Xenopus tropicalis txndc5 – protein disulfide-isomerase

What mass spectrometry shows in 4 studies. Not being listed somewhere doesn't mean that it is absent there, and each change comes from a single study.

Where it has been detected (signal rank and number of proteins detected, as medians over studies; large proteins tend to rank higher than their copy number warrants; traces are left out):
  embryo [rank 81 of 1900 (1 study)]
  toe tip [rank 220 of 2300 (1 study)]
  back skin [rank 240 of 2100 (1 study)]
  stratum corneum [rank 110 of 290 (1 study)]
  toe tip with claw [rank 460 of 2100 (1 study)]

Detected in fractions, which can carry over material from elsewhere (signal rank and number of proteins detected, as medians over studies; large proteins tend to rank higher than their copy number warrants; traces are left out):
  skin, stratum corneum [rank 170 of 1200 (1 study)]

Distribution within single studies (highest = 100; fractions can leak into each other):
  back skin 100, toe tip 91, toe tip with claw 45

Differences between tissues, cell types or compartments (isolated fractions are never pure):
  clawed inner toe tips vs back skin, in Xenopus tropicalis: 2.2x lower (n=3)